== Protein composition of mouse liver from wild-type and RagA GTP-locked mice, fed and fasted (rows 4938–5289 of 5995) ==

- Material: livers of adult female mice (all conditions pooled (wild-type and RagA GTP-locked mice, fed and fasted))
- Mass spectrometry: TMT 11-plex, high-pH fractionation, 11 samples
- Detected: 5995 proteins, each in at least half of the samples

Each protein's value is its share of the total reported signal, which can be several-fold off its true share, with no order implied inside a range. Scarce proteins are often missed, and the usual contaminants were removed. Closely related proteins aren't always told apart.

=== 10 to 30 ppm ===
symbol,accession,name
Aatf,Q9JKX4,Protein AATF
Adprm,Q99KS6,Manganese-dependent ADP-ribose/CDP-alcohol diphosphatase
Anapc5,Q8BTZ4,Anaphase-promoting complex subunit 5
Ankmy2,Q3TPE9,Ankyrin repeat and MYND domain-containing protein 2
Antxr2,Q6DFX2,Anthrax toxin receptor 2
Arb2a,Q3TNH5,Cotranscriptional regulator ARB2A
Ate1,Q9Z2A5,Arginyl-tRNA--protein transferase 1
Atg2a,Q6P4T0,Autophagy-related protein 2 homolog A
Atg9a,Q68FE2,Autophagy-related protein 9A
Atp13a3,Q5XF89,Polyamine-transporting ATPase 13A3
Atp7a,Q64430,Copper-transporting ATPase 1
Bak1,O08734,Bcl-2 homologous antagonist/killer
Bloc1s4,Q8VED2,Biogenesis of lysosome-related organelles complex 1 subunit 4
Bmal1,Q9WTL8,Basic helix-loop-helix ARNT-like protein 1
Braf,P28028,Serine/threonine-protein kinase B-raf
Btbd1,P58544,BTB/POZ domain-containing protein 1
Cadm3,Q99N28,Cell adhesion molecule 3
Ccdc12,Q8R344,Coiled-coil domain-containing protein 12
Ccdc134,Q8C7V8,Coiled-coil domain-containing protein 134
Ccnh,Q61458,Cyclin-H
Ccnk,O88874,Cyclin-K
Cdc37l1,Q9CZP7,Hsp90 co-chaperone Cdc37-like 1
Cdk4,P30285,Cyclin-dependent kinase 4
Cdkal1,Q91WE6,Threonylcarbamoyladenosine tRNA methylthiotransferase
Cdkn2c,Q60772,Cyclin-dependent kinase 4 inhibitor C
Cenpe,Q6RT24,Centromere-associated protein E
Cgrrf1,Q8BMJ7,Cell growth regulator with RING finger domain protein 1
Chia,Q91XA9,Acidic mammalian chitinase
Ciao1,Q99KN2,Probable cytosolic iron-sulfur protein assembly protein CIAO1
Ciao2b,Q9D187,Cytosolic iron-sulfur assembly component 2B
Cmip,Q9D486,C-Maf-inducing protein
Coa6,Q8BGD8,Cytochrome c oxidase assembly factor 6 homolog
Cobll1,Q3UMF0,Cordon-bleu protein-like 1
Col3a1,P08121,Collagen alpha-1(III) chain
Col5a1/Col11a1,O88207,Collagen alpha-1(V) chain
Col6a5,A6H584,Collagen alpha-5(VI) chain
Commd4,Q9CQ02,COMM domain-containing protein 4
Crls1,Q80ZM8,Cardiolipin synthase (CMP-forming)
Csrp2,P97314,Cysteine and glycine-rich protein 2
Cst3,P21460,Cystatin-C
Cstf2t,Q8C7E9,Cleavage stimulation factor subunit 2 tau variant
Ctdp1,Q7TSG2,RNA polymerase II subunit A C-terminal domain phosphatase
Cxcl12,P40224,Stromal cell-derived factor 1
Cyria,Q8BHZ0,CYFIP-related Rac1 interactor A
Daxx,O35613,Death domain-associated protein 6
Dcaf13,Q6PAC3,DDB1- and CUL4-associated factor 13
Dcaf5,Q80T85,DDB1- and CUL4-associated factor 5
Dcp1a,Q91YD3,mRNA-decapping enzyme 1A
Dctn5,Q9QZB9,Dynactin subunit 5
Dctpp1,Q9QY93,dCTP pyrophosphatase 1
Dcun1d4,Q8CCA0,DCN1-like protein 4
Ddx31,Q6NZQ2,ATP-dependent DNA helicase DDX31
Ddx41,Q91VN6,Probable ATP-dependent RNA helicase DDX41
Ddx50,Q99MJ9,ATP-dependent RNA helicase DDX50
Ddx54,Q8K4L0,ATP-dependent RNA helicase DDX54
Degs1,O09005,Sphingolipid delta(4)-desaturase DES1
Dennd11,Q3UHG7,DENN domain-containing protein 11
Dhrs9,Q58NB6,Dehydrogenase/reductase SDR family member 9
Dixdc1,Q80Y83,Dixin
Dmac2l,Q9CRA7,"ATP synthase subunit s, mitochondrial"
Dmxl1,Q6PNC0,DmX-like protein 1
Dnaaf5,B9EJR8,Dynein axonemal assembly factor 5
Dnaja3,Q99M87,"DnaJ homolog subfamily A member 3, mitochondrial"
Dnajb14,Q149L6,DnaJ homolog subfamily B member 14
Dnajb9,Q9QYI6,DnaJ homolog subfamily B member 9
Dnm1l,Q8K1M6,Dynamin-1-like protein
Dock6,Q8VDR9,Dedicator of cytokinesis protein 6
Dtnbp1,Q91WZ8,Dysbindin
Dus3l,Q91XI1,tRNA-dihydrouridine(47) synthase [NAD(P)(+)]-like
Dusp22,Q99N11,Dual specificity protein phosphatase 22
Dym,Q8CHY3,Dymeclin
Dynll1,P63168,"Dynein light chain 1, cytoplasmic"
Ehbp1,Q69ZW3,EH domain-binding protein 1
Eif4e3,Q9DBB5,Eukaryotic translation initiation factor 4E type 3
Elmo1,Q8BPU7,Engulfment and cell motility protein 1
Enpp5,Q9EQG7,Ectonucleotide pyrophosphatase/phosphodiesterase family member 5
Epha2,Q03145,Ephrin type-A receptor 2
Esam,Q925F2,Endothelial cell-selective adhesion molecule
Exosc3,Q7TQK4,Exosome complex component RRP40
Exosc6,Q8BTW3,Exosome complex component MTR3
Fadd,Q61160,FAS-associated death domain protein
Fam76a,Q922G2,Protein FAM76A
Fbll1,Q80WS3,RNA 2'-O-methyltransferase FBLL1
Fbxl4,Q8BH70,F-box/LRR-repeat protein 4
Fbxo7,Q3U7U3,F-box only protein 7
Fbxo9,Q8BK06,F-box only protein 9
Fdx2,Q9CPW2,"Ferredoxin-2, mitochondrial"
Fgd6,Q69ZL1,"FYVE, RhoGEF and PH domain-containing protein 6"
Fgf1,P61148,Fibroblast growth factor 1
Fhip1b,Q3U2I3,FHF complex subunit HOOK-interacting protein 1B
Fig4,Q91WF7,Polyphosphoinositide phosphatase
Folr2,Q05685,Folate receptor beta
Frmd8,Q3UFK8,FERM domain-containing protein 8
G0s2,Q61585,G0/G1 switch protein 2
G3bp2,P97379,Ras GTPase-activating protein-binding protein 2
Gabarapl1,Q8R3R8,Gamma-aminobutyric acid receptor-associated protein-like 1
Ggact,Q923B0,Gamma-glutamylaminecyclotransferase
Gipc1,Q9Z0G0,PDZ domain-containing protein GIPC1
Glipr2,Q9CYL5,Golgi-associated plant pathogenesis-related protein 1
Gltpd2,Q8K0R6,Glycolipid transfer protein domain-containing protein 2
Gna14,P30677,Guanine nucleotide-binding protein subunit alpha-14
Gnpda2,Q9CRC9,Glucosamine-6-phosphate deaminase 2
Gnptg,Q6S5C2,N-acetylglucosamine-1-phosphotransferase subunit gamma
Golph3l,Q8R088,Golgi phosphoprotein 3-like
Gpatch8,A2A6A1,G patch domain-containing protein 8
Gpr107,Q8BUV8,Protein GPR107
Gpr180,Q8BPS4,Integral membrane protein GPR180
Gprc5c,Q8K3J9,G-protein coupled receptor family C group 5 member C
Gsdme,Q9Z2D3,Gasdermin-E
Gsk3a,Q2NL51,Glycogen synthase kinase-3 alpha
Gtf2h1,Q9DBA9,General transcription factor IIH subunit 1
Gtf2h4,O70422,General transcription factor IIH subunit 4
Gtf3c2,Q8BL74,General transcription factor 3C polypeptide 2
Gtf3c5,Q8R2T8,General transcription factor 3C polypeptide 5
Gypc/Cntnap2,Q78HU7,Glycophorin-C
H2-T23,P06339,"H-2 class I histocompatibility antigen, D-37 alpha chain"
Hist2h2aa1/H2ac20,Q6GSS7,Histone H2A type 2-A
Hmg20a,Q9DC33,High mobility group protein 20A
Hmgn1,P18608,Non-histone chromosomal protein HMG-14
Hnf1a,P22361,Hepatocyte nuclear factor 1-alpha
Hnf4a,P49698,Hepatocyte nuclear factor 4-alpha
Hras,Q61411,GTPase HRas
Idua,P48441,Alpha-L-iduronidase
Ifi27l2b,Q8VC49,Interferon alpha-inducible protein 27-like protein 2B
Ifnar2,O35664,Interferon alpha/beta receptor 2
Igfbp1,P47876,Insulin-like growth factor-binding protein 1
Ighmbp2,P40694,DNA-binding protein SMUBP-2
Immp2l,Q8BPT6,Mitochondrial inner membrane protease subunit 2
Inhbe,O08717,Inhibin beta E chain
Inpp4a,Q9EPW0,Inositol polyphosphate-4-phosphatase type I A
Insig2,Q91WG1,Insulin-induced gene 2 protein
IntS13,Q8QZV7,Integrator complex subunit 13
Ints4,Q8CIM8,Integrator complex subunit 4
Itfg1,Q99KW9,T-cell immunomodulatory protein
Iws1,Q8C1D8,Protein IWS1 homolog
Jmjd7,P0C872,Bifunctional peptidase and (3S)-lysyl hydroxylase Jmjd7
Kalrn,A2CG49,Kalirin
Kdm3b,Q6ZPY7,Lysine-specific demethylase 3B
Kiaa2013,Q91X21,Uncharacterized protein KIAA2013
Kif16b,B1AVY7,Kinesin-like protein KIF16B
Kifap3,P70188,Kinesin-associated protein 3
Kifbp,Q6ZPU9,KIF-binding protein
Kras,P32883,GTPase KRas
Lamb1,P02469,Laminin subunit beta-1
Limd2,Q8BGB5,LIM domain-containing protein 2
Lman2l,P59481,VIP36-like protein
Lrat,Q9JI60,Lecithin retinol acyltransferase
Lrch4,Q921G6,Leucine-rich repeat and calponin homology domain-containing protein 4
Lrp4,Q8VI56,Low-density lipoprotein receptor-related protein 4
Lrp5,Q91VN0,Low-density lipoprotein receptor-related protein 5
Lrrn4,P59383,Leucine-rich repeat neuronal protein 4
Lsm5,P62322,U6 snRNA-associated Sm-like protein LSm5
Mak16,Q8BGS0,Protein MAK16 homolog
Map2k5,Q9WVS7,Dual specificity mitogen-activated protein kinase kinase 5
Map3k2,Q61083,Mitogen-activated protein kinase kinase kinase 2
Mapkapk3,Q3UMW7,MAP kinase-activated protein kinase 3
Mapt,P10637,Microtubule-associated protein tau
Max,P28574,Protein max
Mbnl1,Q9JKP5,Muscleblind-like protein 1
Meak7,Q8K0P3,MTOR-associated protein MEAK7
Med1,Q925J9,Mediator of RNA polymerase II transcription subunit 1
Med17,Q8VCD5,Mediator of RNA polymerase II transcription subunit 17
Mettl16,Q9CQG2,RNA N(6)-adenosine-methyltransferase METTL16
Mettl5,Q8K1A0,rRNA N(6)-adenosine-methyltransferase METTL5
Mief1,Q8BGV8,Mitochondrial dynamics protein MID51
Mink1,Q9JM52,Misshapen-like kinase 1
Mlf2,Q99KX1,Myeloid leukemia factor 2
Mlkl,Q9D2Y4,Mixed lineage kinase domain-like protein
Mlst8,Q9DCJ1,Target of rapamycin complex subunit LST8
Mlx,O08609,Max-like protein X
Mpp7,Q8BVD5,MAGUK p55 subfamily member 7
Mrpl33,Q9CQP0,Large ribosomal subunit protein bL33m
Mrpl43,Q99N89,Large ribosomal subunit protein mL43
Mrpl53,Q9D1H8,Large ribosomal subunit protein mL53
Mrps14,Q9CR88,Small ribosomal subunit protein uS14m
Msl1,Q6PDM1,Male-specific lethal 1 homolog
Msrb2,Q78J03,"Methionine-R-sulfoxide reductase B2, mitochondrial"
Mthfr,Q9WU20,Methylenetetrahydrofolate reductase (NADPH)
Mtmr2,Q9Z2D1,"Phosphatidylinositol-3,5-bisphosphate 3-phosphatase MTMR2"
Mtmr3,Q8K296,"Phosphatidylinositol-3,5-bisphosphate 3-phosphatase MTMR3"
Mto1,Q923Z3,"5-taurinomethyluridine-[tRNA] synthase subunit MTO1, mitochondrial"
Mtres1,Q9CQF4,Mitochondrial transcription rescue factor 1
Naa10,Q9QY36,N-alpha-acetyltransferase 10
Naip2,Q9QUK4,Baculoviral IAP repeat-containing protein 1b
Nbr1,P97432,Next to BRCA1 gene 1 protein
Nck2,O55033,Cytoplasmic protein NCK2
Nckap1l,Q8K1X4,Nck-associated protein 1-like
Ncoa6,Q9JL19,Nuclear receptor coactivator 6
Ndrg2,Q9QYG0,Protein NDRG2
Nelfcd,Q922L6,Negative elongation factor D
Nfkbib,Q60778,NF-kappa-B inhibitor beta
Noc4l,Q8BHY2,Nucleolar complex protein 4 homolog
Nop10,Q9CQS2,H/ACA ribonucleoprotein complex subunit 3
Notch2,O35516,Neurogenic locus notch homolog protein 2
Npr1,P18293,Atrial natriuretic peptide receptor 1
Nsun5,Q8K4F6,28S rRNA (cytosine-C(5))-methyltransferase
Oga,Q9EQQ9,Protein O-GlcNAcase
Oit3,Q8R4V5,Oncoprotein-induced transcript 3 protein
Ormdl1,Q921I0,ORM1-like protein 1
Pabir1,Q9DB52,P2R1A-PPP2R2A-interacting phosphatase regulator 1
Pacs2,Q3V3Q7,Phosphofurin acidic cluster sorting protein 2
Pag1,Q3U1F9,Phosphoprotein associated with glycosphingolipid-enriched microdomains 1
Pak4,Q8BTW9,Serine/threonine-protein kinase PAK 4
Pank1,Q8K4K6,Pantothenate kinase 1
Paqr9,Q6TCG2,Membrane progesterone receptor epsilon
Pcid2,Q8BFV2,PCI domain-containing protein 2
Pcmtd2,Q8BHD8,Protein-L-isoaspartate O-methyltransferase domain-containing protein 2
Pdcd2,P46718,Programmed cell death protein 2
Pde4c,Q3UEI1,"3',5'-cyclic-AMP phosphodiesterase 4C"
Pdlim7,Q3TJD7,PDZ and LIM domain protein 7
Pecam1,Q08481,Platelet endothelial cell adhesion molecule
Pip4p1,Q3TWL2,"Type 1 phosphatidylinositol 4,5-bisphosphate 4-phosphatase"
Plec,Q9QXS1,Plectin
Plvap,Q91VC4,Plasmalemma vesicle-associated protein
Pold2,O35654,DNA polymerase delta subunit 2
Polr1a,O35134,DNA-directed RNA polymerase I subunit RPA1
Polr1b,P70700,DNA-directed RNA polymerase I subunit RPA2
Polr2i,P60898,DNA-directed RNA polymerase II subunit RPB9
Polr2j,O08740,DNA-directed RNA polymerase II subunit RPB11
Pom121,Q8K3Z9,Nuclear envelope pore membrane protein POM 121
Pomt1,Q8R2R1,Protein O-mannosyl-transferase 1
Ppara,P23204,Peroxisome proliferator-activated receptor alpha
Ppp1r14a,Q91VC7,Protein phosphatase 1 regulatory subunit 14A
Prkag2,Q91WG5,5'-AMP-activated protein kinase subunit gamma-2
Prkcb,P68404,Protein kinase C beta type
Prkg1,P0C605,cGMP-dependent protein kinase 1
Proser2,Q8C5R2,Proline and serine-rich protein 2
Ptdss1,Q99LH2,Phosphatidylserine synthase 1
Ptpn2,Q06180,Tyrosine-protein phosphatase non-receptor type 2
Ptpn21,Q62136,Tyrosine-protein phosphatase non-receptor type 21
Ptrhd1,D3Z4S3,Putative peptidyl-tRNA hydrolase PTRHD1
Q6PIU9,Q6PIU9,Uncharacterized protein FLJ45252 homolog
Q80X32,Q80X32,UPF0461 protein C5orf24 homolog
Q99KU6,Q99KU6,Bombesin receptor-activated protein C6orf89 homolog
Q9CYI0,Q9CYI0,Protein Njmu-R1
Q9D7E4,Q9D7E4,UPF0449 protein C19orf25 homolog
Qpctl,Q8BH73,Glutaminyl-peptide cyclotransferase-like protein
Rab11a,P62492,Ras-related protein Rab-11A
Rab39a,Q8BHD0,Ras-related protein Rab-39A
Raet1d/Raet1e/Raet1c/…,Q9JI58,Retinoic acid early-inducible protein 1-delta
Ralgps2,Q9ERD6,Ras-specific guanine nucleotide-releasing factor RalGPS2
Ramac,Q9CQY2,RNA guanine-N7 methyltransferase activating subunit
Rap2a,Q80ZJ1,Ras-related protein Rap-2a
Rapgef2,Q8CHG7,Rap guanine nucleotide exchange factor 2
Rbbp5,Q8BX09,Retinoblastoma-binding protein 5
Rbfox2,Q8BP71,RNA binding protein fox-1 homolog 2
Rbmx,Q9WV02,"RNA-binding motif protein, X chromosome"
Rcbtb1,Q6NXM2,RCC1 and BTB domain-containing protein 1
Rexo4,Q6PAQ4,RNA exonuclease 4
Rfc3,Q8R323,Replication factor C subunit 3
Rgs10,Q9CQE5,Regulator of G-protein signaling 10
Rhbdd1,Q8BHC7,Rhomboid-related protein 4
Rhoc,Q62159,Rho-related GTP-binding protein RhoC
Rnaseh2b,Q80ZV0,Ribonuclease H2 subunit B
Rpia,P47968,Ribose-5-phosphate isomerase
Rpl22l1,Q9D7S7,Ribosomal protein eL22-like 1
Rpl7l1,Q9D8M4,Large ribosomal subunit protein uL30-like 1
Rps19bp1,Q8C6B9,Active regulator of SIRT1
Rtn3,Q9ES97,Reticulon-3
S100a6,P14069,Protein S100-A6
Sap130,Q8BIH0,Histone deacetylase complex subunit SAP130
Saysd1,Q8K190,SAYSvFN domain-containing protein 1
Sco2,Q8VCL2,"Protein SCO2 homolog, mitochondrial"
Scyl3,Q9DBQ7,Protein-associating with the carboxyl-terminal domain of ezrin
Sec61g,P60060,Protein transport protein Sec61 subunit gamma
Secisbp2l,Q6A098,Selenocysteine insertion sequence-binding protein 2-like
Sema4b,Q62179,Semaphorin-4B
Senp8,Q9D2Z4,Sentrin-specific protease 8
Serpina3a,Q6P4P1,Serine protease inhibitor A3A
Sgpp1,Q9JI99,Sphingosine-1-phosphate phosphatase 1
Sh3bp2,Q06649,SH3 domain-binding protein 2
Slc12a2,P55012,Solute carrier family 12 member 2
Slc16a2,O70324,Monocarboxylate transporter 8
Slc23a1,Q9Z2J0,Solute carrier family 23 member 1
Slc25a17,O70579,Peroxisomal membrane protein PMP34
Slc25a32,Q8BMG8,Solute carrier family 25 member 32
Slc30a5,Q8R4H9,Proton-coupled zinc antiporter SLC30A5
Slc30a9,Q5IRJ6,"Proton-coupled zinc antiporter SLC30A9, mitochondrial"
Slc35e1,Q8CD26,Solute carrier family 35 member E1
Slc39a11,Q8BWY7,Zinc transporter ZIP11
Slc40a1,Q9JHI9,Ferroportin
Slc43a1,Q8BSM7,Large neutral amino acids transporter small subunit 3
Slc43a3,A2AVZ9,Equilibrative nucleobase transporter 1
Slc4a7,Q8BTY2,Sodium bicarbonate cotransporter 3
Smarcal1,Q8BJL0,SWI/SNF-related matrix-associated actin-dependent regulator of chromatin subfamily A-like protein 1
Smc4,Q8CG47,Structural maintenance of chromosomes protein 4
Snupn,Q80W37,Snurportin-1
Snx18,Q91ZR2,Sorting nexin-18
Snx30,Q8CE50,Sorting nexin-30
Snx33,Q4VAA7,Sorting nexin-33
Sp100,O35892,Nuclear autoantigen Sp-100
Spen,Q62504,Msx2-interacting protein
Spin1,Q61142,Spindlin-1
Spon2,Q8BMS2,Spondin-2
Srfbp1,Q9CZ91,Serum response factor-binding protein 1
Ssh3,Q8K330,Protein phosphatase Slingshot homolog 3
Stambp,Q9CQ26,STAM-binding protein
Stap2,Q8R0L1,Signal-transducing adaptor protein 2
Stk17b,Q8BG48,Serine/threonine-protein kinase 17B
Ston1,Q8CDJ8,Stonin-1
Sumo2,P61957,Small ubiquitin-related modifier 2
Supt4h1b/Supt4h1a,Q9Z199,Transcription elongation factor SPT4-B
Syf2,Q9D198,Pre-mRNA-splicing factor SYF2
Tbc1d7,Q9D0K0,TBC1 domain family member 7
Tbcc,Q8VCN9,Tubulin-specific chaperone C
Tbk1,Q9WUN2,Serine/threonine-protein kinase TBK1
Tbl3,Q8C4J7,Transducin beta-like protein 3
Tbp,P29037,TATA-box-binding protein
Tfb1m,Q8JZM0,"Dimethyladenosine transferase 1, mitochondrial"
Tifa,Q793I8,TRAF-interacting protein with FHA domain-containing protein A
Timm17a,Q9Z0V8,Mitochondrial import inner membrane translocase subunit Tim17-A
Tle1/Tle4,Q62440,Transducin-like enhancer protein 1
Tm6sf2,Q8R1J1,Transmembrane 6 superfamily member 2
Tmem165,P52875,Putative divalent cation/proton antiporter TMEM165
Tmem208,Q9CR96,Transmembrane protein 208
Tmem245,B1AZA5,Transmembrane protein 245
Tmem254,P0DN89,Transmembrane protein 254
Tmem260,Q8BMD6,Protein O-mannosyl-transferase TMEM260
Tmem59,Q9QY73,Transmembrane protein 59
Tmem97,Q8VD00,Sigma intracellular receptor 2
Tmprss6,Q9DBI0,Transmembrane protease serine 6
Tmx4,Q8C0L0,Thioredoxin-related transmembrane protein 4
Tnfaip8l1,Q8K288,Tumor necrosis factor alpha-induced protein 8-like protein 1
Trafd1,Q3UDK1,TRAF-type zinc finger domain-containing protein 1
Trim65,Q8BFW4,E3 ubiquitin-protein ligase TRIM65
Trip6,Q9Z1Y4,Thyroid receptor-interacting protein 6
Ttc19,Q8CC21,"Tetratricopeptide repeat protein 19, mitochondrial"
Ttc33,Q9D6K7,Tetratricopeptide repeat protein 33
Ube2q1,Q7TSS2,Ubiquitin-conjugating enzyme E2 Q1
Ubl7,Q91W67,Ubiquitin-like protein 7
Ubr1,O70481,E3 ubiquitin-protein ligase UBR1
Usf1,Q61069,Upstream stimulatory factor 1
Usp25,P57080,Ubiquitin carboxyl-terminal hydrolase 25
Utp3,Q9JI13,Something about silencing protein 10
Vkorc1l1,Q6TEK5,Vitamin K epoxide reductase complex subunit 1-like protein 1
Vps37c,Q8R105,Vacuolar protein sorting-associated protein 37C
Vps54,Q5SPW0,Vacuolar protein sorting-associated protein 54
Wac,Q924H7,WW domain-containing adapter protein with coiled-coil
Wdfy2,Q8BUB4,WD repeat and FYVE domain-containing protein 2
Wdr20,Q9D5R2,WD repeat-containing protein 20
Wdr41,Q3UDP0,WD repeat-containing protein 41
Wfs1,P56695,Wolframin
Wipf2,Q6PEV3,WAS/WASL-interacting protein family member 2
Ypel5,P62700,Protein yippee-like 5
Ythdf1,P59326,YTH domain-containing family protein 1
Zmynd11,Q8R5C8,Zinc finger MYND domain-containing protein 11
Znf148,Q61624,Zinc finger protein 148
Znf22,Q9ERU3,Zinc finger protein 22
Znf330,Q922H9,Zinc finger protein 330
Znf518a,B2RRF6,Zinc finger protein 518A
Zrsr2-ps1/Zrsr2,Q64707,U2 small nuclear ribonucleoprotein auxiliary factor 35 kDa subunit-related protein 2-like
Zscan26,Q5RJ54,Zinc finger and SCAN domain-containing protein 26